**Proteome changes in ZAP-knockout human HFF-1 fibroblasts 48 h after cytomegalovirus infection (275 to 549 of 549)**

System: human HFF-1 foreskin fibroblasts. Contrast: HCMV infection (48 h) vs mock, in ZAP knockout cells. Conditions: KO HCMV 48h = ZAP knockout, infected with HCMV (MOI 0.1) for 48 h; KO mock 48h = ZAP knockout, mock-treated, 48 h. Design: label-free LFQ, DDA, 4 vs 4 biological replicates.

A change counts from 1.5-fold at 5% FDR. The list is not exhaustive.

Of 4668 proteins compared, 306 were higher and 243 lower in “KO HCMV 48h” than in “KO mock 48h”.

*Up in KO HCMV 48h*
Symbol	Protein	Factor
CDK1	Cyclin-dependent kinase 1	1.9-fold
REEP5	Receptor expression-enhancing protein 5	1.8-fold
CNP	2',3'-cyclic-nucleotide 3'-phosphodiesterase	1.8-fold
MLLT11	Protein AF1q	1.8-fold
SUPV3L1	ATP-dependent RNA helicase SUPV3L1, mitochondrial	1.8-fold
ITPRIP	Inositol 1,4,5-trisphosphate receptor-interacting protein	1.8-fold
POM121	Nuclear envelope pore membrane protein POM 121	1.8-fold
NPC1	NPC intracellular cholesterol transporter 1	1.8-fold
TOR1A	Torsin-1A	1.8-fold
COG8	Conserved oligomeric Golgi complex subunit 8	1.8-fold
SEC23B	Protein transport protein Sec23B	1.8-fold
PML	Protein PML	1.8-fold
H1-0	Histone H1.0	1.8-fold
OTUD7B	OTU domain-containing protein 7B	1.8-fold
CDK13	Cyclin-dependent kinase 13	1.8-fold
OTUD4	OTU domain-containing protein 4	1.8-fold
KIF4A	Chromosome-associated kinesin KIF4A	1.8-fold
IGSF8	Immunoglobulin superfamily member 8	1.8-fold
GXYLT1	Glucoside xylosyltransferase 1	1.8-fold
GPR108	Protein GPR108	1.8-fold
GTPBP1	GTP-binding protein 1	1.8-fold
HTATIP2	Protein HTATIP2	1.8-fold
CISD2	CDGSH iron-sulfur domain-containing protein 2	1.8-fold
COL4A2	Collagen alpha-2(IV) chain	1.8-fold
SAFB2	Scaffold attachment factor B2	1.8-fold
ME2	NAD-dependent malic enzyme, mitochondrial	1.8-fold
SYNM	Synemin	1.8-fold
DDX24	ATP-dependent RNA helicase DDX24	1.8-fold
MET	Hepatocyte growth factor receptor	1.8-fold
TOR1B	Torsin-1B	1.8-fold
C17orf75	Protein Njmu-R1	1.7-fold
SDAD1	Protein SDA1 homolog	1.7-fold
MRPS5	Small ribosomal subunit protein uS5m	1.7-fold
DCP1A	mRNA-decapping enzyme 1A	1.7-fold
RPRD1A	Regulation of nuclear pre-mRNA domain-containing protein 1A	1.7-fold
TFAM	Transcription factor A, mitochondrial	1.7-fold
GPR89A/GPR89B	Golgi pH regulator A	1.7-fold
PVR	Poliovirus receptor	1.7-fold
DNAJC19	Mitochondrial import inner membrane translocase subunit TIM14	1.7-fold
OGFR	Opioid growth factor receptor	1.7-fold
ATAD3B	ATPase family AAA domain-containing protein 3B	1.7-fold
SYVN1	E3 ubiquitin-protein ligase synoviolin	1.7-fold
TMEM201	Transmembrane protein 201	1.7-fold
BAZ1A	Bromodomain adjacent to zinc finger domain protein 1A	1.7-fold
ITGA5	Integrin alpha-5	1.7-fold
ACADS	Short-chain specific acyl-CoA dehydrogenase, mitochondrial	1.7-fold
YARS2	Tyrosine--tRNA ligase, mitochondrial	1.7-fold
TM9SF1	Transmembrane 9 superfamily member 1	1.7-fold
EED	Polycomb protein EED	1.7-fold
RMND1	Required for meiotic nuclear division protein 1 homolog	1.7-fold
HSPA9	Stress-70 protein, mitochondrial	1.7-fold
CALCOCO2	Calcium-binding and coiled-coil domain-containing protein 2	1.7-fold
SDR39U1	Epimerase family protein SDR39U1	1.7-fold
SLIRP	SRA stem-loop-interacting RNA-binding protein, mitochondrial	1.7-fold
HIP1R	Huntingtin-interacting protein 1-related protein	1.7-fold
ZDHHC13	Palmitoyltransferase ZDHHC13	1.7-fold
PLIN2	Perilipin-2	1.7-fold
DDX39A	ATP-dependent RNA helicase DDX39A	1.6-fold
SLC20A1	Sodium-dependent phosphate transporter 1	1.6-fold
PON2	Serum paraoxonase/arylesterase 2	1.6-fold
RINT1	RAD50-interacting protein 1	1.6-fold
OS9	Protein OS-9	1.6-fold
RTN3	Reticulon-3	1.6-fold
CHAF1B	Chromatin assembly factor 1 subunit B	1.6-fold
IDH3G	Isocitrate dehydrogenase [NAD] subunit gamma, mitochondrial	1.6-fold
LRWD1	Leucine-rich repeat and WD repeat-containing protein 1	1.6-fold
RANBP6	Ran-binding protein 6	1.6-fold
SYNJ2BP	Synaptojanin-2-binding protein	1.6-fold
TRMT6	tRNA (adenine(58)-N(1))-methyltransferase non-catalytic subunit TRM6	1.6-fold
AGTRAP	Type-1 angiotensin II receptor-associated protein	1.6-fold
TMEM59	Transmembrane protein 59	1.6-fold
RRAGC/RRAGD	Ras-related GTP-binding protein C	1.6-fold
SQLE	Squalene monooxygenase	1.6-fold
AKAP8	A-kinase anchor protein 8	1.6-fold
FMR1	Fragile X messenger ribonucleoprotein 1	1.6-fold
UFSP2	Ufm1-specific protease 2	1.6-fold
ODR4	Protein odr-4 homolog	1.6-fold
SEL1L	Protein sel-1 homolog 1	1.6-fold
WDR46	WD repeat-containing protein 46	1.6-fold
ADPGK	ADP-dependent glucokinase	1.6-fold
CCNL1	Cyclin-L1	1.6-fold
TRIM38	E3 ubiquitin-protein ligase TRIM38	1.6-fold
SPCS2	Signal peptidase complex subunit 2	1.6-fold
HGH1	Protein HGH1 homolog	1.6-fold
ADAR	Double-stranded RNA-specific adenosine deaminase	1.6-fold
VIRMA	Protein virilizer homolog	1.6-fold
THOC1	THO complex subunit 1	1.6-fold
NSUN5	28S rRNA (cytosine-C(5))-methyltransferase	1.6-fold
SEC11A	Signal peptidase complex catalytic subunit SEC11A	1.6-fold
DDX47	Probable ATP-dependent RNA helicase DDX47	1.6-fold
IRF9	Interferon regulatory factor 9	1.6-fold
SMARCA5	SWI/SNF-related matrix-associated actin-dependent regulator of chromatin subfamily A member 5	1.6-fold
CLPTM1L	Lipid scramblase CLPTM1L	1.6-fold
ATL2	Atlastin-2	1.6-fold
RAD21	Double-strand-break repair protein rad21 homolog	1.6-fold
NUP62	Nuclear pore glycoprotein p62	1.6-fold
ERAP2	Endoplasmic reticulum aminopeptidase 2	1.6-fold
TEX264	Testis-expressed protein 264	1.6-fold
LMF2	Lipase maturation factor 2	1.6-fold
DIAPH3	Protein diaphanous homolog 3	1.6-fold
PEX13	Peroxisomal membrane protein PEX13	1.6-fold
INTS5	Integrator complex subunit 5	1.6-fold
C1QBP	Complement component 1 Q subcomponent-binding protein, mitochondrial	1.6-fold
SUPT5H	Transcription elongation factor SPT5	1.6-fold
DNAJB12	DnaJ homolog subfamily B member 12	1.6-fold
ACYP1	Acylphosphatase-1	1.6-fold
CKB	Creatine kinase B-type	1.6-fold
CHD1	Chromodomain-helicase-DNA-binding protein 1	1.6-fold
CYCS	Cytochrome c	1.6-fold
ERAP1	Endoplasmic reticulum aminopeptidase 1	1.6-fold
TMEM33	Transmembrane protein 33	1.6-fold
ALG6	Dolichyl pyrophosphate Man9GlcNAc2 alpha-1,3-glucosyltransferase	1.6-fold
CMAS	N-acylneuraminate cytidylyltransferase	1.6-fold
ERP44	Endoplasmic reticulum resident protein 44	1.6-fold
SLC3A2	Amino acid transporter heavy chain SLC3A2	1.6-fold
PROCR	Endothelial protein C receptor	1.6-fold
DHX37	Probable ATP-dependent RNA helicase DHX37	1.6-fold
LRRC8C	Volume-regulated anion channel subunit LRRC8C	1.6-fold
DAP3	Small ribosomal subunit protein mS29	1.6-fold
CCDC51	Mitochondrial potassium channel	1.6-fold
AKAP8L	A-kinase anchor protein 8-like	1.6-fold
MGST1	Microsomal glutathione S-transferase 1	1.6-fold
DHX30	ATP-dependent RNA helicase DHX30	1.5-fold
WDHD1	WD repeat and HMG-box DNA-binding protein 1	1.5-fold
IDH3B	Isocitrate dehydrogenase [NAD] subunit beta, mitochondrial	1.5-fold
PSME2	Proteasome activator complex subunit 2	1.5-fold
UTP6	U3 small nucleolar RNA-associated protein 6 homolog	1.5-fold
PRKD2	Serine/threonine-protein kinase D2	1.5-fold
POR	NADPH--cytochrome P450 reductase	1.5-fold
KDSR	3-ketodihydrosphingosine reductase	1.5-fold
CCDC134	Coiled-coil domain-containing protein 134	1.5-fold
BCL2L13	Bcl-2-like protein 13	1.5-fold
TMX1	Thioredoxin-related transmembrane protein 1	1.5-fold
INTS3	Integrator complex subunit 3	1.5-fold
ELOVL1	Very long chain fatty acid elongase 1	1.5-fold
NUDT19	Acyl-coenzyme A diphosphatase NUDT19	1.5-fold
APLP2	Amyloid beta precursor like protein 2	1.5-fold
FAM118B	Protein FAM118B	1.5-fold
OCIAD2	OCIA domain-containing protein 2	1.5-fold
INTS1	Integrator complex subunit 1	1.5-fold
CHD2	Chromodomain-helicase-DNA-binding protein 2	1.5-fold
SLC27A4	Long-chain fatty acid transport protein 4	1.5-fold
NDUFA9	NADH dehydrogenase [ubiquinone] 1 alpha subcomplex subunit 9, mitochondrial	1.5-fold
PRP4K	Serine/threonine-protein kinase PRP4 homolog	1.5-fold
HADH	Hydroxyacyl-coenzyme A dehydrogenase, mitochondrial	1.5-fold
DHRS4	Dehydrogenase/reductase SDR family member 4	1.5-fold
RDH14	Retinol dehydrogenase 14	1.5-fold
RFC5	Replication factor C subunit 5	1.5-fold
SLC38A1	Sodium-coupled neutral amino acid symporter 1	1.5-fold
AFDN	Afadin	1.5-fold
CDC27	Cell division cycle protein 27 homolog	1.5-fold
PSME1	Proteasome activator complex subunit 1	1.5-fold
ADGRE5	Adhesion G protein-coupled receptor E5	1.5-fold
MMGT1	ER membrane protein complex subunit 5	1.5-fold
PEDS1	Plasmanylethanolamine desaturase 1	1.5-fold
S100A10	Protein S100-A10	1.5-fold
RNF20	E3 ubiquitin-protein ligase BRE1A	1.5-fold
AGRN	Agrin	1.5-fold
NFKB2	Nuclear factor NF-kappa-B p100 subunit	1.5-fold
ABHD16A	Phosphatidylserine lipase ABHD16A	1.5-fold
SAR1A	Small COPII coat GTPase SAR1A	1.5-fold

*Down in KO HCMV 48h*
Gene	Protein	Factor
AGAP3	Arf-GAP with GTPase, ANK repeat and PH domain-containing protein 3	1.7-fold
VCL	Vinculin	1.7-fold
ADI1	Acireductone dioxygenase	1.7-fold
TAGLN	Transgelin	1.7-fold
PLXND1	Plexin-D1	1.7-fold
RALB	Ras-related protein Ral-B	1.7-fold
COBLL1	Cordon-bleu protein-like 1	1.7-fold
CCDC124	Coiled-coil domain-containing protein 124	1.7-fold
DST	Dystonin	1.7-fold
PLXNB2	Plexin-B2	1.7-fold
CHST14	Carbohydrate sulfotransferase 14	1.7-fold
LMO7	LIM domain only protein 7	1.7-fold
GPR176	G-protein coupled receptor 176	1.7-fold
FNBP1	Formin-binding protein 1	1.7-fold
PCDHGC3	Protocadherin gamma-C3	1.7-fold
LRP1	Prolow-density lipoprotein receptor-related protein 1	1.7-fold
SGCE	Epsilon-sarcoglycan	1.7-fold
MAP1A	Microtubule-associated protein 1A	1.7-fold
MTSS2	Protein MTSS 2	1.7-fold
SIPA1L1	Signal-induced proliferation-associated 1-like protein 1	1.7-fold
LASP1	LIM and SH3 domain protein 1	1.7-fold
ZYX	Zyxin	1.7-fold
SARM1	NAD(+) hydrolase SARM1	1.7-fold
LLGL1	Lethal(2) giant larvae protein homolog 1	1.7-fold
ADISSP	Adipose-secreted signaling protein	1.7-fold
TPM4	Tropomyosin alpha-4 chain	1.7-fold
PACS1	Phosphofurin acidic cluster sorting protein 1	1.7-fold
FBN1	Fibrillin-1	1.7-fold
LIPA	Lysosomal acid lipase/cholesteryl ester hydrolase	1.7-fold
ADD1	Alpha-adducin	1.7-fold
RPL22L1	Ribosomal protein eL22-like	1.7-fold
FAH	Fumarylacetoacetase	1.7-fold
PDLIM2	PDZ and LIM domain protein 2	1.7-fold
ATP2B4	Plasma membrane calcium-transporting ATPase 4	1.7-fold
PTK7	Inactive tyrosine-protein kinase 7	1.7-fold
ERBIN	Erbin	1.7-fold
SIAE	Sialate O-acetylesterase	1.7-fold
EHD2	EH domain-containing protein 2	1.6-fold
PHLDB2	Pleckstrin homology-like domain family B member 2	1.6-fold
MAP1B	Microtubule-associated protein 1B	1.6-fold
CPD	Carboxypeptidase D	1.6-fold
PHLDB1	Pleckstrin homology-like domain family B member 1	1.6-fold
TCEAL3/TCEAL5	Transcription elongation factor A protein-like 3	1.6-fold
PLCD3	1-phosphatidylinositol 4,5-bisphosphate phosphodiesterase delta-3	1.6-fold
GULP1	PTB domain-containing engulfment adapter protein 1	1.6-fold
CMBL	Carboxymethylenebutenolidase homolog	1.6-fold
COTL1	Coactosin-like protein	1.6-fold
ATM	Serine-protein kinase ATM	1.6-fold
MTCL1	Microtubule cross-linking factor 1	1.6-fold
MAN1A2	Mannosyl-oligosaccharide 1,2-alpha-mannosidase IB	1.6-fold
FSCN1	Fascin	1.6-fold
SCIN	Scinderin	1.6-fold
NISCH	Nischarin	1.6-fold
LAMA2	Laminin subunit alpha-2	1.6-fold
NEMF	Ribosome quality control complex subunit NEMF	1.6-fold
SACS	Sacsin	1.6-fold
GNG12	Guanine nucleotide-binding protein G(I)/G(S)/G(O) subunit gamma-12	1.6-fold
FARP1	FERM, ARHGEF and pleckstrin domain-containing protein 1	1.6-fold
TEAD1/TEAD4	Transcriptional enhancer factor TEF-1	1.6-fold
ANTXR1	Anthrax toxin receptor 1	1.6-fold
FBLN2	Fibulin-2	1.6-fold
CSRP2	Cysteine and glycine-rich protein 2	1.6-fold
CDH2	Cadherin-2	1.6-fold
NEXN	Nexilin	1.6-fold
PNPLA6	Patatin-like phospholipase domain-containing protein 6	1.6-fold
IMPDH1	Inosine-5'-monophosphate dehydrogenase 1	1.6-fold
IMPDH2	Inosine-5'-monophosphate dehydrogenase 2	1.6-fold
LOXL2	Lysyl oxidase homolog 2	1.6-fold
EHD3	EH domain-containing protein 3	1.6-fold
HERC4	Probable E3 ubiquitin-protein ligase HERC4	1.6-fold
NID2	Nidogen-2	1.6-fold
TBK1	Serine/threonine-protein kinase TBK1	1.6-fold
SMAP2	Stromal membrane-associated protein 2	1.6-fold
QKI	KH domain-containing RNA-binding protein QKI	1.6-fold
ALDH1A1	Aldehyde dehydrogenase 1A1	1.6-fold
SH3BP4	SH3 domain-binding protein 4	1.6-fold
NCK1	SH2/SH3 adapter protein NCK1	1.6-fold
LMCD1	LIM and cysteine-rich domains protein 1	1.6-fold
PPP2R5B	Serine/threonine-protein phosphatase 2A 56 kDa regulatory subunit beta isoform	1.6-fold
PBX1	Pre-B-cell leukemia transcription factor 1	1.6-fold
VASP	Vasodilator-stimulated phosphoprotein	1.6-fold
EHBP1	EH domain-binding protein 1	1.6-fold
RPS4Y1	Small ribosomal subunit protein eS4, Y isoform 1	1.6-fold
CUL7	Cullin-7	1.6-fold
PEAK1	Inactive tyrosine-protein kinase PEAK1	1.6-fold
NQO1	NAD(P)H dehydrogenase [quinone] 1	1.6-fold
TRAM2	Translocating chain-associated membrane protein 2	1.6-fold
TMSB10	Thymosin beta-10	1.6-fold
MICAL1	[F-actin]-monooxygenase MICAL1	1.6-fold
FHOD1	FH1/FH2 domain-containing protein 1	1.5-fold
ARHGAP18	Rho GTPase-activating protein 18	1.5-fold
SH2D4A	SH2 domain-containing protein 4A	1.5-fold
STMN1	Stathmin	1.5-fold
CD109	CD109 antigen	1.5-fold
RFTN1	Raftlin	1.5-fold
NT5DC2	5'-nucleotidase domain-containing protein 2	1.5-fold
FBXO22	F-box only protein 22	1.5-fold
GSTT1	Glutathione S-transferase theta-1	1.5-fold
HSPB6	Heat shock protein beta-6	1.5-fold
SGTB	Small glutamine-rich tetratricopeptide repeat-containing protein beta	1.5-fold
HOMER3	Homer protein homolog 3	1.5-fold
CNN1	Calponin-1	1.5-fold
BCAT1	Branched-chain-amino-acid aminotransferase, cytosolic	1.5-fold
RAP2B	Ras-related protein Rap-2b	1.5-fold
PDLIM4	PDZ and LIM domain protein 4	1.5-fold
CSRP1	Cysteine and glycine-rich protein 1	1.5-fold
KRT18	Keratin, type I cytoskeletal 18	1.5-fold
PSMD10	26S proteasome non-ATPase regulatory subunit 10	1.5-fold
CNN3	Calponin-3	1.5-fold
PYCR3	Pyrroline-5-carboxylate reductase 3	1.5-fold
CTNNB1	Catenin beta-1	1.5-fold
ITGA11	Integrin alpha-11	1.5-fold
CTNND1	Catenin delta-1	1.5-fold
CUTA	Protein CutA	1.5-fold